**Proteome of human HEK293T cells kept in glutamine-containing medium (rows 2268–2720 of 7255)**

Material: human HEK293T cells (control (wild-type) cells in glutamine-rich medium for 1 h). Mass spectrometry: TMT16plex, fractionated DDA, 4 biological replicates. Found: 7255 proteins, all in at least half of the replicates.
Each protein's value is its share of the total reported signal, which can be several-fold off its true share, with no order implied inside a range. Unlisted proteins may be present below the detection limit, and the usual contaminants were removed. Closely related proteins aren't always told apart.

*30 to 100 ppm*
• Aladin (AAAS)
• Protein AATF (AATF)
• ATP-binding cassette sub-family B member 10, mitochondrial (ABCB10)
• Iron-sulfur clusters transporter ABCB7, mitochondrial (ABCB7)
• Actin-binding LIM protein 1 (ABLIM1)
• Short/branched chain specific acyl-CoA dehydrogenase, mitochondrial (ACADSB)
• Acyl-coenzyme A thioesterase 9, mitochondrial (ACOT9)
• Fatty acid CoA ligase Acsl3 (ACSL3)
• Actin-related protein 8 (ACTR8)
• Adipose-secreted signaling protein (ADISSP)
• ATPase family gene 2 protein homolog B (AFG2B)
• Arf-GAP with GTPase, ANK repeat and PH domain-containing protein 3 (AGAP3)
• Arf-GAP domain and FG repeat-containing protein 1 (AGFG1)
• Protein argonaute-2 (AGO2)
• Allograft inflammatory factor 1-like (AIF1L)
• Adenylate kinase isoenzyme 6 (AK6)
• A-kinase anchor protein 13 (AKAP13)
• A-kinase anchor protein 8 (AKAP8)
• Aldehyde dehydrogenase family 16 member A1 (ALDH16A1)
• Delta-1-pyrroline-5-carboxylate dehydrogenase, mitochondrial (ALDH4A1)
• Nuclear protein AMMECR1 (AMMECR1)
• Ankyrin repeat and KH domain-containing protein 1 (ANKHD1)
• Ankyrin repeat and SAM domain-containing protein 1A (ANKS1A)
• tRNA endonuclease ANKZF1 (ANKZF1)
• AP-3 complex subunit mu-1 (AP3M1)
• AP-3 complex subunit sigma-1 (AP3S1)
• Methylthioribulose-1-phosphate dehydratase (APIP)
• ADP-ribosylation factor GTPase-activating protein 3 (ARFGAP3)
• Arginine and glutamate-rich protein 1 (ARGLU1)
• Rho GTPase-activating protein 17 (ARHGAP17)
• AT-rich interactive domain-containing protein 4B (ARID4B)
• E3 ubiquitin-protein ligase ARIH1 (ARIH1)
• Aryl hydrocarbon receptor nuclear translocator (ARNT)
• Actin-related protein 2/3 complex subunit 5 (ARPC5)
• Acid ceramidase (ASAH1)
• Set1/Ash2 histone methyltransferase complex subunit ASH2 (ASH2L)
• Aspartyl/asparaginyl beta-hydroxylase (ASPH)
• Outer mitochondrial transmembrane helix translocase (ATAD1)
• Cyclic AMP-dependent transcription factor ATF-7 (ATF7)
• Ubiquitin-like-conjugating enzyme ATG3 (ATG3)
• Endoplasmic reticulum transmembrane helix translocase (ATP13A1)
• Lipid droplet-regulating VLDL assembly factor AUP1 (AUP1)
• BAR/IMD domain-containing adapter protein 2 (BAIAP2)
• Brain acid soluble protein 1 (BASP1)
• Apoptosis regulator BAX (BAX)
• Bromodomain adjacent to zinc finger domain protein 1A (BAZ1A)
• Branched-chain-amino-acid aminotransferase, mitochondrial (BCAT2)
• 2-oxoisovalerate dehydrogenase subunit alpha, mitochondrial (BCKDHA)
• BCL-6 corepressor (BCOR)
• Dehydrogenase/reductase SDR family member 6 (BDH2)
• Polycomb complex protein BMI-1 (BMI1)
• Integrator complex assembly factor BRAT1 (BRAT1)
• Mitotic checkpoint serine/threonine-protein kinase BUB1 (BUB1)
• Protein BUD31 homolog (BUD31)
• Protein Njmu-R1 (C17orf75)
• Calcium-binding and coiled-coil domain-containing protein 2 (CALCOCO2)
• Calmodulin-regulated spectrin-associated protein 1 (CAMSAP1)
• Peripheral plasma membrane protein CASK (CASK)
• Caspase-3 (CASP3)
• Core-binding factor subunit beta (CBFB)
• Chromobox protein homolog 1 (CBX1)
• Coiled-coil and C2 domain-containing protein 1B (CC2D1B)
• Mitochondrial potassium channel (CCDC51)
• Girdin (CCDC88A)
• Cyclin-T1 (CCNT1)
• Serine/threonine-protein kinase MRCK beta (CDC42BPB)
• CDK5 regulatory subunit-associated protein 3 (CDK5RAP3)
• Cyclin-dependent kinase 9 (CDK9)
• Centromere protein V (CENPV)
• Centrosomal protein of 290 kDa (CEP290)
• Centrosomal protein of 55 kDa (CEP55)
• Centrosomal protein of 85 kDa (CEP85)
• Ceramide synthase 2 (CERS2)
• Centrin-3 (CETN3)
• Craniofacial development protein 1 (CFDP1)
• MICOS complex subunit MIC19 (CHCHD3)
• Chromodomain-helicase-DNA-binding protein 7 (CHD7)
• Serine/threonine-protein kinase Chk2 (CHEK2)
• Charged multivesicular body protein 7 (CHMP7)
• Carbohydrate sulfotransferase 14 (CHST14)
• Putative lipid scramblase CLPTM1 (CLPTM1)
• Claspin (CLSPN)
• N-acylneuraminate cytidylyltransferase (CMAS)
• Carboxymethylenebutenolidase homolog (CMBL)
• Protein CMSS1 (CMSS1)
• CCR4-NOT transcription complex subunit 10 (CNOT10)
• Protein canopy homolog 2 (CNPY2)
• Conserved oligomeric Golgi complex subunit 5 (COG5)
• COMM domain-containing protein 9 (COMMD9)
• Coatomer subunit epsilon (COPE)
• Cytochrome c oxidase subunit 7C, mitochondrial (COX7C)
• Rootletin (CROCC)
• Lysosomal protective protein (CTSA)
• Cathepsin B (CTSB)
• Cullin-4A (CUL4A)
• Homeobox protein cut-like 1 (CUX1)
• CWF19-like protein 1 (CWF19L1)
• Uncharacterized protein CXorf38 (CXorf38)
• NADH-cytochrome b5 reductase 1 (CYB5R1)
• Dachshund homolog 1 (DACH1)
• Dynactin subunit 4 (DCTN4)
• Dynactin subunit 6 (DCTN6)
• Probable ATP-dependent RNA helicase DDX52 (DDX52)
• Delta(24)-sterol reductase (DHCR24)
• Probable ATP-dependent RNA helicase DHX37 (DHX37)
• Diablo IAP-binding mitochondrial protein (DIABLO)
• Protein diaphanous homolog 2 (DIAPH2)
• Protein diaphanous homolog 3 (DIAPH3)
• Dimethyladenosine transferase (DIMT1)
• Disks large homolog 1 (DLG1)
• DNA methyltransferase 1-associated protein 1 (DMAP1)
• DnaJ homolog subfamily B member 11 (DNAJB11)
• DnaJ homolog subfamily B member 4 (DNAJB4)
• Mitochondrial import inner membrane translocase subunit TIM14 (DNAJC19)
• DnaJ homolog subfamily C member 3 (DNAJC3)
• Dolichol-phosphate mannosyltransferase subunit 1 (DPM1)
• D-aminoacyl-tRNA deacylase 1 (DTD1)
• Cytoplasmic dynein 1 light intermediate chain 2 (DYNC1LI2)
• Dynein light chain roadblock-type 1 (DYNLRB1)
• Ethylmalonyl-CoA decarboxylase (ECHDC1)
• Evolutionarily conserved signaling intermediate in Toll pathway, mitochondrial (ECSIT)
• Translation initiation factor eIF2B subunit delta (EIF2B4)
• Eukaryotic translation initiation factor 4E type 2 (EIF4E2)
• Eukaryotic translation initiation factor 4E transporter (EIF4ENIF1)
• Elongator complex protein 3 (ELP3)
• Endoplasmic reticulum membrane protein complex subunit 7 (EMC7)
• ER membrane protein complex subunit 8 (EMC8)
• Emerin (EMD)
• Ribosomal RNA small subunit methyltransferase NEP1 (EMG1)
• Protein 4.1 (EPB41)
• Endoplasmic reticulum-Golgi intermediate compartment protein 3 (ERGIC3)
• Separin (ESPL1)
• Splicing factor ESS-2 homolog (ESS2)
• Exocyst complex component 1 (EXOC1)
• Exocyst complex component 3 (EXOC3)
• Exocyst complex component 8 (EXOC8)
• Histone-lysine N-methyltransferase EZH2 (EZH2)
• Fumarylacetoacetase (FAH)
• Protein FAM114A2 (FAM114A2)
• Fatty acyl-CoA reductase 1 (FAR1)
• F-box only protein 22 (FBXO22)
• Four and a half LIM domains protein 2 (FHL2)
• FH1/FH2 domain-containing protein 1 (FHOD1)
• FK506-binding protein 15 (FKBP15)
• Peptidyl-prolyl cis-trans isomerase FKBP9 (FKBP9)
• Flotillin-1 (FLOT1)
• Protein farnesyltransferase/geranylgeranyltransferase type-1 subunit alpha (FNTA)
• Forkhead box protein K2 (FOXK2)
• Protein FRG1 (FRG1)
• N-acetylgalactosaminyltransferase 7 (GALNT7)
• Lysosomal acid glucosylceramidase (GBA1)
• Glutaryl-CoA dehydrogenase, mitochondrial (GCDH)
• Rab GDP dissociation inhibitor alpha (GDI1)
• DNA replication complex GINS protein PSF3 (GINS3)
• DNA replication complex GINS protein SLD5 (GINS4)
• Glycine dehydrogenase (decarboxylating), mitochondrial (GLDC)
• Cytokine-like nuclear factor N-PAC (GLYR1)
• Geminin (GMNN)
• Mannose-1-phosphate guanylyltransferase regulatory subunit alpha (GMPPA)
• Golgi-associated PDZ and coiled-coil motif-containing protein (GOPC)
• GPALPP motifs-containing protein 1 (GPALPP1)
• Glycogen synthase kinase-3 beta (GSK3B)
• Transcription initiation factor IIE subunit beta (GTF2E2)
• Glycogen [starch] synthase, muscle (GYS1)
• 2-hydroxyacyl-CoA lyase 1 (HACL1)
• Haloacid dehalogenase-like hydrolase domain-containing 5 (HDHD5)
• Heme-binding protein 1 (HEBP1)
• Probable helicase with zinc finger domain (HELZ)
• Intraflagellar transport protein 27 homolog (IFT27)
• NF-kappa-B essential modulator (IKBKG)
• U3 small nucleolar ribonucleoprotein protein IMP3 (IMP3)
• Inosine-5'-monophosphate dehydrogenase 1 (IMPDH1)
• Alpha-internexin (INA)
• Inner centromere protein (INCENP)
• Phosphatidylinositol 3,4,5-trisphosphate 5-phosphatase 2 (INPPL1)
• Importin-11 (IPO11)
• Interleukin-1 receptor-associated kinase 1 (IRAK1)
• Immunity-related GTPase family Q protein (IRGQ)
• Protein IWS1 homolog (IWS1)
• Jupiter microtubule associated homolog 2 (JPT2)
• Kinesin-like protein KIF1C (KIF1C)
• Kinesin-like protein KIF21A (KIF21A)
• Outer kinetochore KNL1 complex subunit KNL1 (KNL1)
• Small kinetochore-associated protein (KNSTRN)
• Importin subunit alpha-7 (KPNA6)
• Laminin subunit gamma-1 (LAMC1)
• Leucine carboxyl methyltransferase 1 (LCMT1)
• DNA ligase 1 (LIG1)
• Lysophosphatidylcholine acyltransferase 1 (LPCAT1)
• Leucine-rich repeat and calponin homology domain-containing protein 2 (LRCH2)
• Leucine-rich repeat and WD repeat-containing protein 1 (LRWD1)
• Large subunit GTPase 1 homolog (LSG1)
• U6 snRNA-associated Sm-like protein LSm2 (LSM2)
• ADP-ribose glycohydrolase MACROD1 (MACROD1)
• Protein MAK16 homolog (MAK16)
• Mitogen-activated protein kinase kinase kinase kinase 4 (MAP4K4)
• Ensconsin (MAP7)
• MAP7 domain-containing protein 3 (MAP7D3)
• E3 ubiquitin-protein ligase MARCHF5 (MARCHF5)
• MARCKS-related protein (MARCKSL1)
• Cell surface glycoprotein MUC18 (MCAM)
• NADP-dependent malic enzyme (ME1)
• Mediator of RNA polymerase II transcription subunit 16 (MED16)
• Mediator of RNA polymerase II transcription subunit 4 (MED4)
• tRNA N(3)-cytidine methyltransferase METTL2B (METTL2B)
• N(6)-adenosine-methyltransferase catalytic subunit METTL3 (METTL3)
• Microfibrillar-associated protein 1 (MFAP1)
• [F-actin]-monooxygenase MICAL3 (MICAL3)
• Mitochondrial intermediate peptidase (MIPEP)
• Protein Mis18-alpha (MIS18A)
• E3 ubiquitin-protein ligase makorin-2 (MKRN2)
• MMS19 nucleotide excision repair protein homolog (MMS19)
• Mannose-P-dolichol utilization defect 1 protein (MPDU1)
• M-phase phosphoprotein 6 (MPHOSPH6)
• rRNA methyltransferase 3, mitochondrial (MRM3)
• Large ribosomal subunit protein uL13m (MRPL13)
• Large ribosomal subunit protein uL2m (MRPL2)
• Large ribosomal subunit protein bL28m (MRPL28)
• Large ribosomal subunit protein mL38 (MRPL38)
• Large ribosomal subunit protein mL39 (MRPL39)
• Large ribosomal subunit protein mL40 (MRPL40)
• Large ribosomal subunit protein mL41 (MRPL41)
• Large ribosomal subunit protein bL9m (MRPL9)
• Small ribosomal subunit protein mS34 (MRPS34)
• Small ribosomal subunit protein bS6m (MRPS6)
• ATP synthase F(0) complex subunit a (MT-ATP6)
• Metastasis-associated protein MTA3 (MTA3)
• Bifunctional methylenetetrahydrofolate dehydrogenase/cyclohydrolase, mitochondrial (MTHFD2)
• Translation initiation factor IF-2, mitochondrial (MTIF2)
• Poly(A) RNA polymerase, mitochondrial (MTPAP)
• Myotrophin (MTPN)
• Myeloid-derived growth factor (MYDGF)
• N-alpha-acetyltransferase 40 (NAA40)
• H/ACA ribonucleoprotein complex non-core subunit NAF1 (NAF1)
• N-acetyl-D-glucosamine kinase (NAGK)
• Gamma-soluble NSF attachment protein (NAPG)
• NAD(P)H-hydrate epimerase (NAXE)
• Nuclear cap-binding protein subunit 2 (NCBP2)
• SH2/SH3 adapter protein NCK1 (NCK1)
• Nucleoporin NDC1 (NDC1)
• NADH dehydrogenase [ubiquinone] 1 alpha subcomplex subunit 13 (NDUFA13)
• NADH dehydrogenase [ubiquinone] 1 alpha subcomplex subunit 8 (NDUFA8)
• NADH dehydrogenase [ubiquinone] 1 beta subcomplex subunit 10 (NDUFB10)
• NADH dehydrogenase [ubiquinone] 1 beta subcomplex subunit 11, mitochondrial (NDUFB11)
• NADH dehydrogenase [ubiquinone] 1 beta subcomplex subunit 6 (NDUFB6)
• NADH dehydrogenase [ubiquinone] iron-sulfur protein 5 (NDUFS5)
• NADH dehydrogenase [ubiquinone] iron-sulfur protein 6, mitochondrial (NDUFS6)
• NADH dehydrogenase [ubiquinone] iron-sulfur protein 7, mitochondrial (NDUFS7)
• Adaptin ear-binding coat-associated protein 1 (NECAP1)
• Ubiquitin-like protein NEDD8 (NEDD8)
• Negative elongation factor C/D (NELFCD)
• Neudesin (NENF)
• Cysteine desulfurase (NFS1)
• NF-X1-type zinc finger protein NFXL1 (NFXL1)
• Deaminated glutathione amidase (NIT1)
• Omega-amidase NIT2 (NIT2)
• Notchless protein homolog 1 (NLE1)
• 60S ribosomal export protein NMD3 (NMD3)
• Nucleoside diphosphate kinase 3 (NME3)
• RNA-binding protein NOB1 (NOB1)
• Nucleolar complex protein 4 homolog (NOC4L)
• Nucleolar protein 10 (NOL10)
• Polynucleotide 5'-hydroxyl-kinase NOL9 (NOL9)
• NOP protein chaperone 1 (NOPCHAP1)
• Neurogenic locus notch homolog protein 2 (NOTCH2)
• Neuroplastin (NPTN)
• GTPase NRas (NRAS)
• Nuclear receptor-binding protein (NRBP1)
• E3 SUMO-protein ligase NSE2 (NSMCE2)
• 28S rRNA (cytosine-C(5))-methyltransferase (NSUN5)
• N-terminal Xaa-Pro-Lys N-methyltransferase 1 (NTMT1)
• Nuclear ubiquitous casein and cyclin-dependent kinase substrate 1 (NUCKS1)
• Oxidized purine nucleoside triphosphate hydrolase (NUDT1)
• Nucleoporin Nup37 (NUP37)
• Nucleoporin NUP42 (NUP42)
• Nucleoredoxin (NXN)
• Obscurin-like protein 1 (OBSL1)
• Origin recognition complex subunit 2 (ORC2)
• Origin recognition complex subunit 3 (ORC3)
• Origin recognition complex subunit 5 (ORC5)
• Oxysterol-binding protein-related protein 11 (OSBPL11)
• Oxysterol-binding protein-related protein 8 (OSBPL8)
• Osteoclast-stimulating factor 1 (OSTF1)
• OTU domain-containing protein 4 (OTUD4)
• Prolyl 4-hydroxylase subunit alpha-2 (P4HA2)
• Serine/threonine-protein kinase PAK 1 (PAK1)
• p21-activated protein kinase-interacting protein 1 (PAK1IP1)
• Protein PALS1 (PALS1)
• Alpha-parvin (PARVA)
• PRKC apoptosis WT1 regulator protein (PAWR)
• PAX3- and PAX7-binding protein 1 (PAXBP1)
• Pterin-4-alpha-carbinolamine dehydratase (PCBD1)
• Phosphoenolpyruvate carboxykinase [GTP], mitochondrial (PCK2)
• Programmed cell death protein 10 (PDCD10)
• Programmed cell death protein 2-like (PDCD2L)
• Pyridoxal kinase (PDXK)
• Phosphorylated adapter RNA export protein (PHAX)
• PHD finger protein 10 (PHF10)
• PHD finger protein 14 (PHF14)
• Phosphatidylinositol 4-kinase type 2-alpha (PI4K2A)
• Phosphoinositide 3-kinase regulatory subunit 4 (PIK3R4)
• Phosphatidylinositol 5-phosphate 4-kinase type-2 gamma (PIP4K2C)
• Phosphatidylinositol 4-phosphate 5-kinase type-1 alpha (PIP5K1A)
• Pirin (PIR)
• Phosphatidylinositol transfer protein alpha isoform (PITPNA)
• Plakophilin-2 (PKP2)
• 1-phosphatidylinositol 4,5-bisphosphate phosphodiesterase beta-3 (PLCB3)
• Xaa-Arg dipeptidase (PM20D2)
• Pyridoxine-5'-phosphate oxidase (PNPO)
• Protein O-glucosyltransferase 2 (POGLUT2)
• DNA polymerase beta (POLB)
• DNA-directed RNA polymerase I subunit RPA49 (POLR1E)
• DNA-directed RNA polymerase II subunit RPB7 (POLR2G)
• DNA-directed RNA polymerase II subunit RPB11-a (POLR2J)
• DNA-directed RNA polymerase III subunit RPC5 (POLR3E)
• DNA-directed RNA polymerase, mitochondrial (POLRMT)
• Peptidyl-prolyl cis-trans isomerase E (PPIE)
• Protein phosphatase 1B (PPM1B)
• Serine/threonine-protein phosphatase 4 regulatory subunit 2 (PPP4R2)
• Peptidylprolyl isomerase domain and WD repeat-containing protein 1 (PPWD1)
• Proline-rich protein PRCC (PRCC)
• Protein kinase C alpha type (PRKCA)
• Protein kinase C iota type (PRKCI)
• Pre-mRNA-splicing factor 18 (PRPF18)
• Ribose-phosphate pyrophosphokinase 2 (PRPS2)
• 26S proteasome non-ATPase regulatory subunit 9 (PSMD9)
• Proteasome assembly chaperone 2 (PSMG2)
• Prostaglandin E synthase 2 (PTGES2)
• Protein tyrosine phosphatase type IVA 2 (PTP4A2)
• Tyrosine-protein phosphatase non-receptor type 23 (PTPN23)
• Receptor-type tyrosine-protein phosphatase F (PTPRF)
• Pseudouridylate synthase 1 homolog (PUS1)
• Pyrroline-5-carboxylate reductase 3 (PYCR3)
• Partner of Y14 and mago (PYM1)
• Glutamyl-tRNA(Gln) amidotransferase subunit A, mitochondrial (QRSL1)
• Ras-related protein Rab-21 (RAB21)
• Ras-related protein Rab-8A (RAB8A)
• Ran-binding protein 9 (RANBP9)
• RNA-binding protein 3 (RBM3)
• Retinol-binding protein 1 (RBP1)
• Recombining binding protein suppressor of hairless (RBPJ)
• REST corepressor 1 (RCOR1)
• RalBP1-associated Eps domain-containing protein 1 (REPS1)
• All-trans-retinol 13,14-reductase (RETSAT)
• Replication factor C subunit 1 (RFC1)
• Chaperone Ric-8A (RIC8A)
• 2-iminobutanoate/2-iminopropanoate deaminase (RIDA)
• RAB7A-interacting MON1-CCZ1 complex subunit 1 (RIMOC1)
• RAD50-interacting protein 1 (RINT1)
• E3 ubiquitin-protein ligase RING2 (RNF2)
• Ribulose-phosphate 3-epimerase (RPE)
• Large ribosomal subunit protein eL37 (RPL37)
• Ribosomal protein S6 kinase alpha-1 (RPS6KA1)
• Ras-related protein R-Ras2 (RRAS2)
• Ribosomal RNA-processing protein 8 (RRP8)
• Replication termination factor 2 (RTF2)
• Reticulon-4 (RTN4)
• RWD domain-containing protein 1 (RWDD1)
• Protein S100-A10 (S100A10)
• Protein S100-A13 (S100A13)
• Serine--tRNA ligase, mitochondrial (SARS2)
• Myotubularin-related protein 5 (SBF1)
• Secretory carrier-associated membrane protein 4 (SCAMP4)
• Lysosome membrane protein 2 (SCARB2)
• Sex comb on midleg-like protein 2 (SCML2)
• SCY1-like protein 2 (SCYL2)
• Protein SDA1 homolog (SDAD1)
• 45 kDa calcium-binding protein (SDF4)
• Protein SEC13 homolog (SEC13)
• Nucleoporin SEH1 (SEH1L)
• Septin-6 (SEPTIN6)
• Serpin B6 (SERPINB6)
• Histone-lysine N-methyltransferase SETD2 (SETD2)
• Monocarboxylate transporter 1 (SLC16A1)
• Mitochondrial thiamine pyrophosphate carrier (SLC25A19)
• Adenosine 3'-phospho 5'-phosphosulfate transporter 1 (SLC35B2)
• Large neutral amino acids transporter small subunit 1 (SLC7A5)
• SWI/SNF-related matrix-associated actin-dependent regulator of chromatin subfamily D member 1 (SMARCD1)
• Structural maintenance of chromosomes protein 5 (SMC5)
• Survival motor neuron protein (SMN1)
• Alpha-synuclein (SNCA)
• Sorting nexin-27 (SNX27)
• Sorting nexin-4 (SNX4)
• Protein Spindly (SPDL1)
• Serine palmitoyltransferase 2 (SPTLC2)
• Signal recognition particle 19 kDa protein (SRP19)
• SRSF protein kinase 2 (SRPK2)
• Translocon-associated protein subunit alpha (SSR1)
• Signal transducing adapter molecule 1 (STAM)
• Dolichyl-diphosphooligosaccharide--protein glycosyltransferase subunit STT3B (STT3B)
• Syntaxin-18 (STX18)
• Syntaxin-4 (STX4)
• Syntaxin-7 (STX7)
• Syntaxin-binding protein 3 (STXBP3)
• SURP and G-patch domain-containing protein 1 (SUGP1)
• Small ubiquitin-related modifier 1 (SUMO1)
• Small ubiquitin-related modifier 2 (SUMO2)
• SUN domain-containing protein 1 (SUN1)
• Surfeit locus protein 4 (SURF4)
• Polycomb protein SUZ12 (SUZ12)
• Synaptojanin-2-binding protein (SYNJ2BP)
• TGF-beta-activated kinase 1 and MAP3K7-binding protein 1 (TAB1)
• tRNA (guanosine(18)-2'-O)-methyltransferase TARBP1 (TARBP1)
• Protein TASOR (TASOR)
• TBC1 domain family member 13 (TBC1D13)
• Protein TFG (TFG)
• tRNA (32-2'-O)-methyltransferase regulator THADA (THADA)
• THO complex subunit 5 (THOC5)
• TIP41-like protein (TIPRL)
• Triokinase/FMN cyclase (TKFC)
• Serine/threonine-protein kinase tousled-like 2 (TLK2)
• Transmembrane 9 superfamily member 4 (TM9SF4)
• Translation machinery-associated protein 16 (TMA16)
• Transmembrane protein 214 (TMEM214)
• Thioredoxin-related transmembrane protein 2 (TMX2)
• Transportin-2 (TNPO2)
• Trafficking protein particle complex subunit 2-like protein (TRAPPC2L)
• Transcription intermediary factor 1-alpha (TRIM24)
• Thyroid receptor-interacting protein 11 (TRIP11)
• tRNA (guanine(27)-N(2))-dimethyltransferase (TRMT1L)
• Gamma-tubulin complex component 3 (TUBGCP3)
• Thioredoxin-like protein 1 (TXNL1)
• Uveal autoantigen with coiled-coil domains and ankyrin repeats (UACA)
• Ubiquitin-like modifier-activating enzyme 5 (UBA5)
• Ubiquitin-conjugating enzyme E2 S (UBE2S)
• Ubiquitin-conjugating enzyme E2 Z (UBE2Z)
• Ubiquitin carboxyl-terminal hydrolase 16 (USP16)
• Ubiquitin carboxyl-terminal hydrolase 22 (USP22)
• Ubiquitin carboxyl-terminal hydrolase 36 (USP36)
• Ubiquitin carboxyl-terminal hydrolase 47 (USP47)
• Vesicle-associated membrane protein 7 (VAMP7)
• Deubiquitinating protein VCPIP1 (VCPIP1)
• Vacuolar protein sorting-associated protein 11 homolog (VPS11)
• Vacuolar protein sorting-associated protein 28 homolog (VPS28)
• Vacuolar protein sorting-associated protein 45 (VPS45)
• Vacuolar protein sorting-associated protein 4B (VPS4B)
• Vacuolar protein sorting-associated protein VTA1 homolog (VTA1)
• WW domain-binding protein 2 (WBP2)
• WD repeat-containing protein 75 (WDR75)
• Pre-mRNA-splicing factor SYF1 (XAB2)
• Exportin-6 (XPO6)
• YTH domain-containing family protein 3 (YTHDF3)
• Transcriptional repressor protein YY1 (YY1)
• Zinc finger MYM-type protein 1 (ZMYM1)
• Zinc finger MYM-type protein 3 (ZMYM3)
• Zinc finger MYM-type protein 4 (ZMYM4)
• MYND-type zinc finger-containing chromatin reader ZMYND8 (ZMYND8)
• Zinc finger protein 318 (ZNF318)
• E3 ubiquitin-protein ligase ZNF598 (ZNF598)
• Protein zwilch homolog (ZWILCH)
• Outer kinetochore KNL1 complex subunit ZWINT (ZWINT)
• Zyxin (ZYX)
• Zinc finger ZZ-type and EF-hand domain-containing protein 1 (ZZEF1)